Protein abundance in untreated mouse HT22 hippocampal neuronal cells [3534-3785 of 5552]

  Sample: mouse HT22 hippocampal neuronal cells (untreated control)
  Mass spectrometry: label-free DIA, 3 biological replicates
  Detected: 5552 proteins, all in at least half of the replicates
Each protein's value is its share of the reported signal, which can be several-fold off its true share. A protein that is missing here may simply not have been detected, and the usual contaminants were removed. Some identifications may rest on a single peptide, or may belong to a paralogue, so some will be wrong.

  Ric8a – Chaperone Ric-8A [Q3TIR3] [14 ppm]
  Znf326 – DBIRD complex subunit ZNF326 [O88291] [14 ppm]
  Dera – Deoxyribose-phosphate aldolase [Q91YP3] [14 ppm]
  Ggcx – Vitamin K-dependent gamma-carboxylase [Q9QYC7] [14 ppm]
  Pdpk1 – 3-phosphoinositide-dependent protein kinase 1 [Q9Z2A0] [14 ppm, detected in 2 of 3]
  Rb1cc1 – RB1-inducible coiled-coil protein 1 [Q9ESK9] [14 ppm]
  Ube2h – Ubiquitin-conjugating enzyme E2 H [P62257] [14 ppm]
  Tacc3 – Transforming acidic coiled-coil-containing protein 3 [Q9JJ11] [14 ppm]
  Ints8 – Integrator complex subunit 8 [Q80V86] [14 ppm]
  L3hypdh – Trans-L-3-hydroxyproline dehydratase [Q9CXA2] [14 ppm, detected in 2 of 3]
  Ppan – Suppressor of SWI4 1 homolog [Q91YU8] [14 ppm, detected in 2 of 3]
  Sec14l1 – SEC14-like protein 1 [A8Y5H7] [14 ppm]
  Ergic2 – Endoplasmic reticulum-Golgi intermediate compartment protein 2 [Q9CR89] [14 ppm]
  Pak3 – Serine/threonine-protein kinase PAK 3 [Q61036] [14 ppm]
  Cul4a – Cullin-4A [Q3TCH7] [14 ppm]
  Dnajc5 – DnaJ homolog subfamily C member 5 [P60904] [14 ppm]
  Trim56 – E3 ubiquitin-protein ligase TRIM56 [Q80VI1] [14 ppm, detected in 2 of 3]
  Tmem192 – Transmembrane protein 192 [Q9CXT7] [14 ppm]
  Serhl – Serine hydrolase-like protein [Q9EPB5] [14 ppm]
  Pik3cb – Phosphatidylinositol 4,5-bisphosphate 3-kinase catalytic subunit beta isoform [Q8BTI9] [14 ppm]
  Tsku – Tsukushi [Q8CBR6] [14 ppm, detected in 2 of 3]
  Nsun6 – tRNA (cytosine(72)-C(5))-methyltransferase NSUN6 [Q7TS68] [14 ppm]
  Rpl22l1 – Ribosomal protein eL22-like 1 [Q9D7S7] [14 ppm, detected in 2 of 3]
  Hypk – Huntingtin-interacting protein K [Q9CR41] [14 ppm]
  Tmed3 – Transmembrane emp24 domain-containing protein 3 [Q78IS1] [14 ppm]
  Dennd4c – DENN domain-containing protein 4C [A6H8H2] [14 ppm]
  Rtn4ip1 – NAD(P)H oxidoreductase RTN4IP1, mitochondrial [Q924D0] [14 ppm]
  Gtpbp8 – GTP-binding protein 8 [Q9CY28] [14 ppm]
  Ehbp1l1 – EH domain-binding protein 1-like protein 1 [Q99MS7] [14 ppm]
  Surf6 – Surfeit locus protein 6 [P70279] [14 ppm]
  Heatr6 – HEAT repeat-containing protein 6 [Q6P1G0] [14 ppm]
  Dhx29 – ATP-dependent RNA helicase DHX29 [Q6PGC1] [14 ppm, detected in 2 of 3]
  Phldb2 – Pleckstrin homology-like domain family B member 2 [Q8K1N2] [14 ppm]
  Ubqln4 – Ubiquilin-4 [Q99NB8] [14 ppm, detected in 2 of 3]
  Arhgef12 – Rho guanine nucleotide exchange factor 12 [Q8R4H2] [14 ppm, detected in 2 of 3]
  Kif23 – Kinesin-like protein KIF23 [E9Q5G3] [14 ppm, detected in 2 of 3]
  Cldnd1 – Claudin domain-containing protein 1 [Q9CQX5] [14 ppm]
  Orc5 – Origin recognition complex subunit 5 [Q9WUV0] [14 ppm]
  B4galt1 – Beta-1,4-galactosyltransferase 1 [P15535] [14 ppm]
  Dnajb14 – DnaJ homolog subfamily B member 14 [Q149L6] [14 ppm]
  Ncor2 – Nuclear receptor corepressor 2 [Q9WU42] [14 ppm, detected in 2 of 3]
  Prmt6 – Protein arginine N-methyltransferase 6 [Q6NZB1] [14 ppm]
  Tspan6 – Tetraspanin-6 [O70401] [14 ppm]
  Stau1 – Double-stranded RNA-binding protein Staufen homolog 1 [Q9Z108] [14 ppm, detected in 2 of 3]
  Ccdc43 – Coiled-coil domain-containing protein 43 [Q9CR29] [14 ppm]
  Hdhd2 – Haloacid dehalogenase-like hydrolase domain-containing protein 2 [Q3UGR5] [14 ppm]
  Ext2 – Exostosin-2 [P70428] [14 ppm]
  Stat2 – Signal transducer and activator of transcription 2 [Q9WVL2] [14 ppm]
  Dip2b – Disco-interacting protein 2 homolog B [Q3UH60] [14 ppm]
  Mapk9 – Mitogen-activated protein kinase 9 [Q9WTU6] [14 ppm]
  Hip1r – Huntingtin-interacting protein 1-related protein [Q9JKY5] [14 ppm]
  Abtb2 – Ankyrin repeat and BTB/POZ domain-containing protein 2 [Q7TQI7] [14 ppm]
  Ppil2 – RING-type E3 ubiquitin-protein ligase PPIL2 [Q9D787] [14 ppm]
  Vps16 – Vacuolar protein sorting-associated protein 16 homolog [Q920Q4] [14 ppm, detected in 2 of 3]
  Gsdme – Gasdermin-E [Q9Z2D3] [14 ppm]
  Nfyc – Nuclear transcription factor Y subunit gamma [P70353] [14 ppm]
  Iqcb1 – IQ calmodulin-binding motif-containing protein 1 [Q8BP00] [14 ppm]
  Pde12 – 2',5'-phosphodiesterase 12 [Q3TIU4] [14 ppm, detected in 2 of 3]
  Ctdspl2 – CTD small phosphatase-like protein 2 [Q8BG15] [14 ppm]
  Coro7 – Coronin-7 [Q9D2V7] [14 ppm]
  Ppm1l – Protein phosphatase 1L [Q8BHN0] [14 ppm]
  Tsg101 – Tumor susceptibility gene 101 protein [Q61187] [14 ppm]
  Selenof – Selenoprotein F [Q9ERR7] [14 ppm]
  Adat3 – Probable inactive tRNA-specific adenosine deaminase-like protein 3 [Q6PAT0] [14 ppm]
  Chtop – Chromatin target of PRMT1 protein [Q9CY57] [14 ppm]
  Smad4 – Mothers against decapentaplegic homolog 4 [P97471] [14 ppm]
  Mrpl57 – Large ribosomal subunit protein mL63 [Q9CQF8] [14 ppm]
  Ddr2 – Discoidin domain-containing receptor 2 [Q62371] [14 ppm]
  Pex11b – Peroxisomal membrane protein 11B [Q9Z210] [14 ppm]
  Mrpl14 – Large ribosomal subunit protein uL14m [Q9D1I6] [14 ppm]
  Smarcb1 – SWI/SNF-related matrix-associated actin-dependent regulator of chromatin subfamily B member 1 [Q9Z0H3] [13 ppm]
  Myorg – Myogenesis-regulating glycosidase [Q69ZQ1] [13 ppm]
  Med30 – Mediator of RNA polymerase II transcription subunit 30 [Q9CQI9] [13 ppm, detected in 2 of 3]
  Wdr44 – WD repeat-containing protein 44 [Q6NVE8] [13 ppm, detected in 2 of 3]
  Fut11 – GDP-fucose protein O-fucosyltransferase 4 [Q8BHC9] [13 ppm]
  Cryl1 – Lambda-crystallin homolog [Q99KP3] [13 ppm]
  Setd1a – Histone-lysine N-methyltransferase SETD1A [E9PYH6] [13 ppm, detected in 2 of 3]
  Snf8 – Vacuolar-sorting protein SNF8 [Q9CZ28] [13 ppm]
  Pigm – GPI alpha-1,4-mannosyltransferase I, catalytic subunit [Q8C2R7] [13 ppm]
  Dctn6 – Dynactin subunit 6 [Q9WUB4] [13 ppm, detected in 2 of 3]
  Eogt – EGF domain-specific O-linked N-acetylglucosamine transferase [Q8BYW9] [13 ppm, detected in 2 of 3]
  Dnaaf5 – Dynein axonemal assembly factor 5 [B9EJR8] [13 ppm]
  Cdk18 – Cyclin-dependent kinase 18 [Q04899] [13 ppm]
  Nubp2 – Cytosolic Fe-S cluster assembly factor NUBP2 [Q9R061] [13 ppm]
  Vps39 – Vam6/Vps39-like protein [Q8R5L3] [13 ppm]
  Tbcc – Tubulin-specific chaperone C [Q8VCN9] [13 ppm]
  Steap1 – STEAP1 protein [Q9CWR7] [13 ppm]
  Sh3glb2 – Endophilin-B2 [Q8R3V5] [13 ppm, detected in 2 of 3]
  Thoc6 – THO complex subunit 6 homolog [Q5U4D9] [13 ppm, detected in 2 of 3]
  Cd44 – CD44 antigen [P15379] [13 ppm]
  Gins1 – DNA replication complex GINS protein PSF1 [Q9CZ15] [13 ppm]
  Brap – BRCA1-associated protein [Q99MP8] [13 ppm, detected in 2 of 3]
  Klc1 – Kinesin light chain 1 [O88447] [13 ppm]
  Arhgef40 – Rho guanine nucleotide exchange factor 40 [Q3UPH7] [13 ppm, detected in 2 of 3]
  Dnaaf10 – Dynein axonemal assembly factor 10 [Q8BGF3] [13 ppm, detected in 2 of 3]
  Rex1bd – Required for excision 1-B domain-containing protein [Q9CYZ6] [13 ppm]
  Zwilch – Protein zwilch homolog [Q8R060] [13 ppm]
  Wdr45 – WD repeat domain phosphoinositide-interacting protein 4 [Q91VM3] [13 ppm]
  Tnfaip8 – Tumor necrosis factor alpha-induced protein 8 [Q921Z5] [13 ppm]
  Ppip5k2 – Inositol hexakisphosphate and diphosphoinositol-pentakisphosphate kinase 2 [Q6ZQB6] [13 ppm]
  Mark2 – Serine/threonine-protein kinase MARK2 [Q05512] [13 ppm]
  Nnmt – Nicotinamide N-methyltransferase [O55239] [13 ppm, detected in 2 of 3]
  Necap1 – Adaptin ear-binding coat-associated protein 1 [Q9CR95] [13 ppm, detected in 2 of 3]
  Adam17 – Disintegrin and metalloproteinase domain-containing protein 17 [Q9Z0F8] [13 ppm]
  Aagab – Alpha- and gamma-adaptin-binding protein p34 [Q8R2R3] [13 ppm]
  Sufu – Suppressor of fused homolog [Q9Z0P7] [13 ppm]
  Rabgef1 – Rab5 GDP/GTP exchange factor [Q9JM13] [13 ppm]
  Mipep – Mitochondrial intermediate peptidase [A6H611] [13 ppm, detected in 2 of 3]
  Ppwd1 – Peptidylprolyl isomerase domain and WD repeat-containing protein 1 [Q8CEC6] [13 ppm, detected in 2 of 3]
  Vps28 – Vacuolar protein sorting-associated protein 28 homolog [Q9D1C8] [13 ppm]
  Pcm1 – Pericentriolar material 1 protein [Q9R0L6] [13 ppm, detected in 2 of 3]
  Sting1 – Stimulator of interferon genes protein [Q3TBT3] [13 ppm]
  Zfyve1 – Zinc finger FYVE domain-containing protein 1 [Q810J8] [13 ppm]
  Aurkb – Aurora kinase B [O70126] [13 ppm]
  Rad23a – UV excision repair protein RAD23 homolog A [P54726] [13 ppm, detected in 2 of 3]
  Mettl16 – RNA N(6)-adenosine-methyltransferase METTL16 [Q9CQG2] [13 ppm]
  Tbl1xr1 – F-box-like/WD repeat-containing protein TBL1XR1 [Q8BHJ5] [13 ppm]
  Alkbh7 – Alpha-ketoglutarate-dependent dioxygenase alkB homolog 7, mitochondrial [Q9D6Z0] [13 ppm]
  Cdc73 – Parafibromin [Q8JZM7] [13 ppm]
  Cluh – Clustered mitochondria protein homolog [Q5SW19] [13 ppm, detected in 2 of 3]
  Polr2e – DNA-directed RNA polymerases I, II, and III subunit RPABC1 [Q80UW8] [13 ppm]
  Tkfc – Triokinase/FMN cyclase [Q8VC30] [13 ppm, detected in 2 of 3]
  Gsdmd – Gasdermin-D [Q9D8T2] [13 ppm]
  Ece1 – Endothelin-converting enzyme 1 [Q4PZA2] [13 ppm]
  Chchd5 – Coiled-coil-helix-coiled-coil-helix domain-containing protein 5 [Q9CQP3] [13 ppm]
  Cog5 – Conserved oligomeric Golgi complex subunit 5 [Q8C0L8] [13 ppm]
  Ppp2r2d – Serine/threonine-protein phosphatase 2A 55 kDa regulatory subunit B delta isoform [Q925E7] [13 ppm]
  Map7d1 – MAP7 domain-containing protein 1 [A2AJI0] [13 ppm, detected in 2 of 3]
  Haus7 – HAUS augmin-like complex subunit 7 [Q8BKT8] [13 ppm]
  Mrtfa – Myocardin-related transcription factor A [Q8K4J6] [13 ppm, detected in 2 of 3]
  Wdr43 – WD repeat-containing protein 43 [Q6ZQL4] [13 ppm, detected in 2 of 3]
  Cyb561d2 – Transmembrane reductase CYB561D2 [Q9WUE3] [13 ppm, detected in 2 of 3]
  Git1 – ARF GTPase-activating protein GIT1 [Q68FF6] [13 ppm, detected in 2 of 3]
  Col14a1 – Collagen alpha-1(XIV) chain [Q80X19] [13 ppm, detected in 2 of 3]
  Ik – Protein Red [Q9Z1M8] [13 ppm, detected in 2 of 3]
  Jade1 – Protein Jade-1 [Q6ZPI0] [13 ppm]
  Uqcrq – Cytochrome b-c1 complex subunit 8 [Q9CQ69] [13 ppm, detected in 2 of 3]
  Sptlc1 – Serine palmitoyltransferase 1 [O35704] [13 ppm]
  Rexo2 – Oligoribonuclease, mitochondrial [Q9D8S4] [13 ppm]
  Lipt1 – Lipoyl amidotransferase LIPT1, mitochondrial [Q8VCM4] [13 ppm]
  Exoc8 – Exocyst complex component 8 [Q6PGF7] [13 ppm]
  Scamp2 – Secretory carrier-associated membrane protein 2 [Q9ERN0] [13 ppm]
  Ndc80 – Kinetochore protein NDC80 homolog [Q9D0F1] [13 ppm]
  Fnbp1l – Formin-binding protein 1-like [Q8K012] [13 ppm]
  Ddx56 – Probable ATP-dependent RNA helicase DDX56 [Q9D0R4] [13 ppm, detected in 2 of 3]
  Psmg2 – Proteasome assembly chaperone 2 [Q9EST4] [13 ppm]
  Golga3 – Golgin subfamily A member 3 [P55937] [13 ppm, detected in 2 of 3]
  Trappc1 – Trafficking protein particle complex subunit 1 [Q5NCF2] [13 ppm]
  Srxn1 – Sulfiredoxin-1 [Q9D975] [13 ppm]
  Prrc2c – Protein PRRC2C [Q3TLH4] [13 ppm, detected in 2 of 3]
  Shoc2 – Leucine-rich repeat protein SHOC-2 [O88520] [13 ppm, detected in 2 of 3]
  Snrpe – Small nuclear ribonucleoprotein E [P62305] [13 ppm]
  Nsmce2 – E3 SUMO-protein ligase NSE2 [Q91VT1] [13 ppm, detected in 2 of 3]
  Tjap1 – Tight junction-associated protein 1 [Q9DCD5] [13 ppm]
  Arfgap3 – ADP-ribosylation factor GTPase-activating protein 3 [Q9D8S3] [13 ppm, detected in 2 of 3]
  Mpc2 – Mitochondrial pyruvate carrier 2 [Q9D023] [13 ppm]
  Stard5 – StAR-related lipid transfer protein 5 [Q9EPQ7] [13 ppm]
  Gpatch3 – G patch domain-containing protein 3 [Q8BIY1] [13 ppm]
  Mrps12 – Small ribosomal subunit protein uS12m [O35680] [13 ppm]
  Tsen15 – tRNA-splicing endonuclease subunit Sen15 [Q8R3W5] [13 ppm, detected in 2 of 3]
  Ppp1r18 – Phostensin [Q8BQ30] [13 ppm, detected in 2 of 3]
  Nedd4l – E3 ubiquitin-protein ligase NEDD4-like [Q8CFI0] [13 ppm]
  Hgh1 – Protein HGH1 homolog [Q8C3I8] [13 ppm]
  Wapl – Wings apart-like protein homolog [Q65Z40] [13 ppm]
  Gtf2h4 – General transcription factor IIH subunit 4 [O70422] [13 ppm]
  St6galnac4 – Alpha-N-acetyl-neuraminyl-2,3-beta-galactosyl-1,3-N-acetyl-galactosaminide alpha-2,6-sialyltransferase [Q9R2B6] [13 ppm, detected in 2 of 3]
  Mapkapk2 – MAP kinase-activated protein kinase 2 [P49138] [13 ppm]
  Amfr – E3 ubiquitin-protein ligase AMFR [Q9R049] [13 ppm]
  Spats2 – Spermatogenesis-associated serine-rich protein 2 [Q8K1N4] [13 ppm]
  Nufip2 – FMR1-interacting protein NUFIP2 [Q5F2E7] [13 ppm, detected in 2 of 3]
  Rbm10 – RNA-binding protein 10 [Q99KG3] [13 ppm, detected in 2 of 3]
  Wasf2 – Actin-binding protein WASF2 [Q8BH43] [13 ppm, detected in 2 of 3]
  Mvk – Mevalonate kinase [Q9R008] [13 ppm, detected in 2 of 3]
  Atp7a – Copper-transporting ATPase 1 [Q64430] [13 ppm]
  Lrba – Lipopolysaccharide-responsive and beige-like anchor protein [Q9ESE1] [13 ppm]
  Polk – DNA polymerase kappa [Q9QUG2] [13 ppm]
  Pikfyve – 1-phosphatidylinositol 3-phosphate 5-kinase [Q9Z1T6] [13 ppm, detected in 2 of 3]
  Exoc3 – Exocyst complex component 3 [Q6KAR6] [13 ppm, detected in 2 of 3]
  Gigyf1 – GRB10-interacting GYF protein 1 [Q99MR1] [13 ppm, detected in 2 of 3]
  Rbbp5 – Retinoblastoma-binding protein 5 [Q8BX09] [13 ppm]
  Morc3 – MORC family CW-type zinc finger protein 3 [F7BJB9] [13 ppm, detected in 2 of 3]
  Exoc5 – Exocyst complex component 5 [Q3TPX4] [13 ppm, detected in 2 of 3]
  Map3k4 – Mitogen-activated protein kinase kinase kinase 4 [O08648] [13 ppm]
  Agrn – Agrin [A2ASQ1] [13 ppm]
  Bid – BH3-interacting domain death agonist [P70444] [13 ppm, detected in 2 of 3]
  Arhgap35 – Rho GTPase-activating protein 35 [Q91YM2] [13 ppm, detected in 2 of 3]
  Snx7 – Sorting nexin-7 [Q9CY18] [13 ppm]
  Med12 – Mediator of RNA polymerase II transcription subunit 12 [A2AGH6] [13 ppm]
  Rbm5 – RNA-binding protein 5 [Q91YE7] [13 ppm]
  Orc3 – Origin recognition complex subunit 3 [Q9JK30] [13 ppm]
  Derl1 – Derlin-1 [Q99J56] [13 ppm]
  Fbxo3 – F-box only protein 3 [Q9DC63] [13 ppm]
  Ttc28 – Tetratricopeptide repeat protein 28 [Q80XJ3] [13 ppm]
  Mrgbp – MRG/MORF4L-binding protein [Q9DAT2] [13 ppm]
  Tbce – Tubulin-specific chaperone E [Q8CIV8] [12 ppm]
  Gsk3b – Glycogen synthase kinase-3 beta [Q9WV60] [12 ppm, detected in 2 of 3]
  B3galnt1 – UDP-GalNAc:beta-1,3-N-acetylgalactosaminyltransferase 1 [Q920V1] [12 ppm]
  Slc25a40 – Mitochondrial glutathione transporter SLC25A40 [Q8BGP6] [12 ppm, detected in 2 of 3]
  Trim59 – Tripartite motif-containing protein 59 [Q922Y2] [12 ppm]
  Tmem258 – Dolichyl-diphosphooligosaccharide--protein glycosyltransferase subunit TMEM258 [P61166] [12 ppm]
  Sirt2 – NAD-dependent protein deacetylase sirtuin-2 [Q8VDQ8] [12 ppm]
  Ipo8 – Importin-8 [Q7TMY7] [12 ppm]
  Abhd11 – sn-1-specific diacylglycerol lipase ABHD11 [Q8K4F5] [12 ppm]
  Nsmce1 – Non-structural maintenance of chromosomes element 1 homolog [Q9D720] [12 ppm]
  Grb10 – Growth factor receptor-bound protein 10 [Q60760] [12 ppm]
  Dok1 – Docking protein 1 [P97465] [12 ppm]
  Polb – DNA polymerase beta [Q8K409] [12 ppm]
  Ptprk – Receptor-type tyrosine-protein phosphatase kappa [P35822] [12 ppm, detected in 2 of 3]
  Elmod2 – ELMO domain-containing protein 2 [Q8BGF6] [12 ppm]
  Gas1 – Growth arrest-specific protein 1 [Q01721] [12 ppm]
  Tom1 – Target of Myb1 membrane trafficking protein [O88746] [12 ppm]
  Pacs1 – Phosphofurin acidic cluster sorting protein 1 [Q8K212] [12 ppm, detected in 2 of 3]
  Hpf1 – Histone PARylation factor 1 [Q8CFE2] [12 ppm]
  Polr2g – DNA-directed RNA polymerase II subunit RPB7 [P62488] [12 ppm]
  Rab8a – Ras-related protein Rab-8A [P55258] [12 ppm, detected in 2 of 3]
  Tusc3 – Dolichyl-diphosphooligosaccharide--protein glycosyltransferase subunit TUSC3 [Q8BTV1] [12 ppm]
  Ggta1 – N-acetyllactosaminide alpha-1,3-galactosyltransferase [P23336] [12 ppm]
  Vps37b – Vacuolar protein sorting-associated protein 37B [Q8R0J7] [12 ppm]
  Auh – Methylglutaconyl-CoA hydratase, mitochondrial [Q9JLZ3] [12 ppm]
  Hmgn5 – High mobility group nucleosome-binding domain-containing protein 5 [Q9JL35] [12 ppm, detected in 2 of 3]
  Commd8 – COMM domain-containing protein 8 [Q9CZG3] [12 ppm]
  Micall2 – MICAL-like protein 2 [Q3TN34] [12 ppm, detected in 2 of 3]
  Marveld1 – MARVEL domain-containing protein 1 [Q7TQJ1] [12 ppm]
  Prp4k – Serine/threonine-protein kinase PRP4 homolog [Q61136] [12 ppm]
  Brox – BRO1 domain-containing protein BROX [Q8K2Q7] [12 ppm, detected in 2 of 3]
  Rmdn3 – Regulator of microtubule dynamics protein 3 [Q3UJU9] [12 ppm, detected in 2 of 3]
  Maged1 – Melanoma-associated antigen D1 [Q9QYH6] [12 ppm]
  Rpusd4 – Pseudouridylate synthase RPUSD4, mitochondrial [Q9CWX4] [12 ppm]
  Mau2 – MAU2 chromatid cohesion factor homolog [Q9D2X5] [12 ppm]
  Gon7 – EKC/KEOPS complex subunit GON7 [P0C8B4] [12 ppm, detected in 2 of 3]
  Krit1 – Krev interaction trapped protein 1 [Q6S5J6] [12 ppm]
  Slc33a1 – Acetyl-coenzyme A transporter 1 [Q99J27] [12 ppm, detected in 2 of 3]
  Ptgfrn – Prostaglandin F2 receptor negative regulator [Q9WV91] [12 ppm]
  Oas1a – 2'-5'-oligoadenylate synthase 1A [P11928] [12 ppm]
  Cul7 – Cullin-7 [Q8VE73] [12 ppm, detected in 2 of 3]
  Tbpl1 – TATA box-binding protein-like 1 [P62340] [12 ppm]
  Tmem104 – Transmembrane protein 104 [Q3TB48] [12 ppm, detected in 2 of 3]
  Nfya – Nuclear transcription factor Y subunit alpha [P23708] [12 ppm, detected in 2 of 3]
  Trub1 – Pseudouridylate synthase TRUB1 [Q8C0D0] [12 ppm]
  Imp3 – U3 small nucleolar ribonucleoprotein protein IMP3 [Q921Y2] [12 ppm]
  Snx33 – Sorting nexin-33 [Q4VAA7] [12 ppm]
  Plekha8 – Pleckstrin homology domain-containing family A member 8 [Q80W71] [12 ppm]
  Dtd1 – D-aminoacyl-tRNA deacylase 1 [Q9DD18] [12 ppm, detected in 2 of 3]
  Nup54 – Nuclear pore complex protein Nup54 [Q8BTS4] [12 ppm, detected in 2 of 3]
  Cnot8 – CCR4-NOT transcription complex subunit 8 [Q9D8X5] [12 ppm]
  Ccnb1 – G2/mitotic-specific cyclin-B1 [P24860] [12 ppm, detected in 2 of 3]
  Cog6 – Conserved oligomeric Golgi complex subunit 6 [Q8R3I3] [12 ppm]
  Stx16 – Syntaxin-16 [Q8BVI5] [12 ppm]
  Tmem168 – Transmembrane protein 168 [Q91VX9] [12 ppm]
  Itm2b – Integral membrane protein 2B [O89051] [12 ppm]
  Mcub – Calcium uniporter regulatory subunit MCUb, mitochondrial [Q810S1] [12 ppm]
  Trip6 – Thyroid receptor-interacting protein 6 [Q9Z1Y4] [12 ppm, detected in 2 of 3]